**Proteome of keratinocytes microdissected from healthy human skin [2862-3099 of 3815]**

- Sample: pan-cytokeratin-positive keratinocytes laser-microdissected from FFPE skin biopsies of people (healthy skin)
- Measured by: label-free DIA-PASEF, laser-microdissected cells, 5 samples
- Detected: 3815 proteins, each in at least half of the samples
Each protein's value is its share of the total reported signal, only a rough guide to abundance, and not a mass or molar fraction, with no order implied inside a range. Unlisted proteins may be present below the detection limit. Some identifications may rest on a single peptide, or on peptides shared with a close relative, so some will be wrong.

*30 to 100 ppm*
Ig-like domain-containing protein (A0A0G2JRQ6); Aminoacylase-1 (ACY1); Protein ELYS (AHCTF1); Proline-rich AKT1 substrate 1 (AKT1S1); Aldehyde dehydrogenase family 3 member B2 (ALDH3B2); Chitobiosyldiphosphodolichol beta-mannosyltransferase (ALG1); DNA dC->dU-editing enzyme APOBEC-3F (APOBEC3F/APOBEC3D/APOBEC3C); Activating signal cointegrator 1 complex subunit 3 (ASCC3); Endoplasmic reticulum transmembrane helix translocase (ATP13A1); V-type proton ATPase subunit S1 (ATP6AP1); Brain acid soluble protein 1 (BASP1).
Apoptosis regulator BAX (BAX); B-cell lymphoma/leukemia 11B (BCL11B); Mitochondrial chaperone BCS1 (BCS1L); UPF0488 protein C8orf33 (C8orf33); Calpain-7 (CAPN7); Calcium-regulated heat-stable protein 1 (CARHSP1); Caspase-7 (CASP7); Core-binding factor subunit beta (CBFB); T-cell surface glycoprotein CD1c (CD1C); CUB domain-containing protein 1 (CDCP1); Cyclin-dependent kinase 7 (CDK7).
Ciliary microtubule inner protein 6 (CIMIP6); Chloride channel CLIC-like protein 1 (CLCC1); Tetranectin (CLEC3B); Chloride intracellular channel protein 4 (CLIC4); CCR4-NOT transcription complex subunit 9 (CNOT9); Ubiquinone biosynthesis monooxygenase COQ6, mitochondrial (COQ6); Cytochrome c oxidase subunit 7B, mitochondrial (COX7B); Cleavage and polyadenylation specificity factor subunit 2 (CPSF2); Carnitine O-palmitoyltransferase 1, liver isoform (CPT1A); Casein kinase I isoform delta (CSNK1D); Homeobox protein cut-like 1 (CUX1).
CXXC motif containing zinc binding protein (CZIB); DDB1- and CUL4-associated factor 1 (DCAF1); dCTP pyrophosphatase 1 (DCTPP1); Probable ATP-dependent RNA helicase DDX49 (DDX49); Probable ATP-dependent RNA helicase DDX56 (DDX56); Probable ATP-dependent RNA helicase DDX60 (DDX60); Pre-mRNA-splicing factor ATP-dependent RNA helicase DHX16 (DHX16); DnaJ homolog subfamily C member 11 (DNAJC11); Dedicator of cytokinesis protein 1 (DOCK1); Deoxyuridine 5'-triphosphate nucleotidohydrolase, mitochondrial (DUT); Translation initiation factor eIF2B subunit epsilon (EIF2B5).
Exosome complex component RRP43 (EXOSC8); Four and a half LIM domains protein 3 (FHL3); Tissue alpha-L-fucosidase (FUCA1); UAP56-interacting factor (FYTTD1); Glutaryl-CoA dehydrogenase, mitochondrial (GCDH); ARF GTPase-activating protein GIT1 (GIT1); ARF GTPase-activating protein GIT2 (GIT2); Mannose-1-phosphate guanylyltransferase regulatory subunit alpha (GMPPA); Guanine nucleotide-binding protein-like 1 (GNL1); N-acetylglucosamine-6-sulfatase (GNS); Grainyhead-like protein 1 homolog (GRHL1).
Beta-adrenergic receptor kinase 1 (GRK2); Transcription initiation factor IIB (GTF2B); General transcription factor IIF subunit 1 (GTF2F1); Probable E3 ubiquitin-protein ligase HERC4 (HERC4); Beta-hexosaminidase subunit alpha (HEXA); HLA class II histocompatibility antigen, DP beta 1 chain (HLA-DPB1); HLA class II histocompatibility antigen, DQ alpha 1 chain (HLA-DQA1); Hydroxymethylglutaryl-CoA lyase, mitochondrial (HMGCL); Hippocalcin-like protein 1 (HPCAL1); Serine protease HTRA2, mitochondrial (HTRA2); Huntingtin-interacting protein K (HYPK).
Immunoglobulin superfamily member 3 (IGSF3); Integrin beta-5 (ITGB5); Transcription factor JunB (JUNB); BTB/POZ domain-containing protein KCTD15 (KCTD15); Lysine-specific demethylase 3B (KDM3B); Keratin, type I cuticular Ha2 (KRT32); Endoribonuclease LACTB2 (LACTB2); Laminin subunit beta-2 (LAMB2); Laminin subunit gamma-1 (LAMC1); Leucine-rich repeat-containing protein 40 (LRRC40); Leucine-rich repeat flightless-interacting protein 2 (LRRFIP2).
Lysosomal alpha-mannosidase (MAN2B1); Microtubule-associated protein 1 light chain 3 beta 2 (MAP1LC3B2/MAP1LC3B/MAP1LC3A); Microtubule-associated protein 2 (MAP2); MAP7 domain-containing protein 2 (MAP7D2); Protein max (MAX); Magnesium-dependent phosphatase 1 (MDP1); N(6)-adenosine-methyltransferase catalytic subunit METTL3 (METTL3); Corrinoid adenosyltransferase MMAB (MMAB); Multiple myeloma tumor-associated protein 2 (MMTAG2); Methylmalonyl-CoA mutase, mitochondrial (MMUT); MAGUK p55 subfamily member 7 (MPP7).
Maestro heat-like repeat-containing protein family member 1 (MROH1); Large ribosomal subunit protein uL15m (MRPL15); Large ribosomal subunit protein uL4m (MRPL4); Mitochondrial peptide methionine sulfoxide reductase (MSRA); Mitochondrial amidoxime-reducing component 1 (MTARC1); Metaxin-2 (MTX2); E3 ubiquitin-protein ligase MYCBP2 (MYCBP2); Unconventional myosin-Ig (MYO1G); SH2/SH3 adapter protein NCK1 (NCK1); Protein NDRG3 (NDRG3); Polynucleotide 5'-hydroxyl-kinase NOL9 (NOL9).
Neurogenic locus notch homolog protein 3 (NOTCH3); Probable aminopeptidase NPEPL1 (NPEPL1); Nucleoporin NUP35 (NUP35); 2'-5'-oligoadenylate synthase 3 (OAS3); ORM1-like protein 2 (ORMDL2/ORMDL3/ORMDL1); Partitioning defective 3 homolog (PARD3); Pyruvate dehydrogenase phosphatase regulatory subunit, mitochondrial (PDPR); PHD finger protein 14 (PHF14); Phosphatidylinositol 4-kinase type 2-alpha (PI4K2A); Serine/threonine-protein kinase N2 (PKN2); Plakophilin-4 (PKP4).
1-phosphatidylinositol 4,5-bisphosphate phosphodiesterase eta-2 (PLCH2); DNA polymerase delta subunit 2 (POLD2); Protein phosphatase 1 regulatory subunit 14B (PPP1R14B); Serine/threonine-protein phosphatase 2A 56 kDa regulatory subunit alpha isoform (PPP2R5A); Proline-rich protein PRCC (PRCC); U4/U6 small nuclear ribonucleoprotein Prp4 (PRPF4); Prostaglandin reductase 2 (PTGR2); Protein-tyrosine kinase 2-beta (PTK2B); Pumilio homolog 1 (PUM1/PUM2); Pseudouridylate synthase 1 homolog (PUS1); Ras-related protein Rab-38 (RAB38).
Rab3 GTPase-activating protein non-catalytic subunit (RAB3GAP2); Ras-related protein Rab-8A (RAB8A); Ribonucleoprotein PTB-binding 1 (RAVER1); RNA-binding protein 10 (RBM10); Protein RER1 (RER1); Replication factor C subunit 2 (RFC2); Replication factor C subunit 5 (RFC5); RanBP2-like and GRIP domain-containing protein 3 (RGPD3); Ribonuclease P protein subunit p30 (RPP30); Serine--tRNA ligase, mitochondrial (SARS2); Secretory carrier-associated membrane protein 3 (SCAMP3).
Protein SDA1 homolog (SDAD1); Histone-lysine N-methyltransferase SETD2 (SETD2); Sedoheptulokinase (SHPK); Mitochondrial adenyl nucleotide antiporter SLC25A25 (SLC25A25/SLC25A23); Mothers against decapentaplegic homolog 1 (SMAD1/SMAD5); Survival of motor neuron-related-splicing factor 30 (SMNDC1); Alpha-synuclein (SNCA); Signal recognition particle subunit SRP54 (SRP54); Translocon-associated protein subunit gamma (SSR3); Synaptogyrin-1 (SYNGR1); Serine/threonine-protein kinase TBK1 (TBK1).
Telomeric repeat-binding factor 2-interacting protein 1 (TERF2IP); Testis-expressed protein 10 (TEX10); Testis-expressed protein 264 (TEX264); Tumor necrosis factor alpha-induced protein 2 (TNFAIP2); Tensin-4 (TNS4); TOM1-like protein 1 (TOM1L1); Tripartite motif-containing protein 3 (TRIM3); TRIO and F-actin-binding protein (TRIOBP); Short transient receptor potential channel 4 (TRPC4/TRPC5); Tetratricopeptide repeat protein 39C (TTC39C); Thioredoxin domain-containing protein 5 (TXNDC5).
UBX domain-containing protein 7 (UBXN7); Ubiquitin carboxyl-terminal hydrolase isozyme L5 (UCHL5); Ubiquitin carboxyl-terminal hydrolase 10 (USP10); U3 small nucleolar RNA-associated protein 14 homolog A (UTP14A); Vacuolar protein sorting-associated protein 33B (VPS33B); WASH complex subunit 2A (WASHC2A/WASHC2C); WD repeat-containing protein 47 (WDR47); Tyrosine--tRNA ligase, mitochondrial (YARS2); Zinc finger CCCH domain-containing protein 11A (ZC3H11A); Zinc finger C3HC-type protein 1 (ZC3HC1); CAAX prenyl protease 1 homolog (ZMPSTE24).

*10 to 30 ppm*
All-trans-retinol dehydrogenase [NAD(+)] ADH7 (ADH7); Activity-dependent neuroprotector homeobox protein (ADNP); Adenylosuccinate lyase (ADSL); A-kinase anchor protein 17A (AKAP17A); Calcium/calmodulin-dependent protein kinase type II subunit delta (CAMK2D); HLA class II histocompatibility antigen gamma chain (CD74); Pre-mRNA-processing factor 17 (CDC40); CLIP-associating protein 2 (CLASP2); Serine/threonine-protein phosphatase CPPED1 (CPPED1); Carnitine O-palmitoyltransferase 2, mitochondrial (CPT2); Catenin delta-2 (CTNND2); Cullin-4B (CUL4B); Dynein axonemal assembly factor 5 (DNAAF5); DnaJ homolog subfamily B member 4 (DNAJB4); Exosome complex component RRP42 (EXOSC7); FK506-binding protein 15 (FKBP15); Transcriptional repressor p66-beta (GATAD2B); Glutamine--fructose-6-phosphate aminotransferase [isomerizing] 1 (GFPT1).
Glutaredoxin-1 (GLRX); Very-long-chain (3R)-3-hydroxyacyl-CoA dehydratase 2 (HACD2); Hexokinase-3 (HK3); HLA class I histocompatibility antigen, alpha chain F (HLA-F); Immunoglobulin heavy variable 3-74 (IGHV3-74); Integrin beta-2 (ITGB2); Kinesin-like protein KIF13B (KIF13B); Lysocardiolipin acyltransferase 1 (LCLAT1); LIM and calponin homology domains-containing protein 1 (LIMCH1); E3 ubiquitin-protein ligase LRSAM1 (LRSAM1); Mitogen-activated protein kinase kinase kinase 6 (MAP3K6); Mediator of RNA polymerase II transcription subunit 23 (MED23); Methylmalonic aciduria type A protein, mitochondrial (MMAA); Small ribosomal subunit protein mS35 (MRPS35); Unconventional myosin-Ie (MYO1E); Unconventional myosin-IXa (MYO9A); NADH dehydrogenase [ubiquinone] 1 alpha subcomplex subunit 3 (NDUFA3); NADH dehydrogenase [ubiquinone] 1 alpha subcomplex assembly factor 3 (NDUFAF3).
NADH dehydrogenase [ubiquinone] 1 beta subcomplex subunit 5, mitochondrial (NDUFB5); E3 ubiquitin-protein ligase NEDD4 (NEDD4); Nuclear factor NF-kappa-B p100 subunit (NFKB2); Nucleolar protein 3 (NOL3); Nitric oxide synthase-interacting protein (NOSIP); 5'-nucleotidase domain-containing protein 1 (NT5DC1); Nuclear RNA export factor 1 (NXF1); PDZ and LIM domain protein 7 (PDLIM7); Phosphomannomutase 2 (PMM2); Peptidyl-prolyl cis-trans isomerase-like 3 (PPIL3); Protein phosphatase inhibitor 2 (PPP1R2); Pre-mRNA-splicing factor 38A (PRPF38A); Protein PRRC2A (PRRC2A); Transcriptional regulator QRICH1 (QRICH1); RNA-binding protein 34 (RBM34); RNA binding motif protein, X-linked-like-1 (RBMXL1); Retinol dehydrogenase 11 (RDH11); All-trans-retinol 13,14-reductase (RETSAT).
U4/U6.U5 tri-snRNP-associated protein 1 (SART1); SR-related and CTD-associated factor 4 (SCAF4); Paired amphipathic helix protein Sin3a (SIN3A); Mitochondrial inner membrane m-AAA protease component paraplegin (SPG7); SLIT-ROBO Rho GTPase-activating protein 2 (SRGAP2); Transcription elongation factor SPT4 (SUPT4H1); Deoxyribonuclease TATDN1 (TATDN1); Protein-glutamine gamma-glutamyltransferase 5 (TGM5); Fructose-2,6-bisphosphatase TIGAR (TIGAR); EKC/KEOPS complex subunit TP53RK (TP53RK); E3 ubiquitin-protein ligase TRIM56 (TRIM56); E3 ubiquitin-protein ligase TRIP12 (TRIP12); Pre-rRNA-processing protein TSR1 homolog (TSR1); Ubiquitin-like protein 4A (UBL4A); U3 small nucleolar RNA-associated protein 6 homolog (UTP6); Vitamin K epoxide reductase complex subunit 1-like protein 1 (VKORC1L1); WD repeat-containing protein 81 (WDR81); Exportin-5 (XPO5).
Abscission/NoCut checkpoint regulator (ZFYVE19).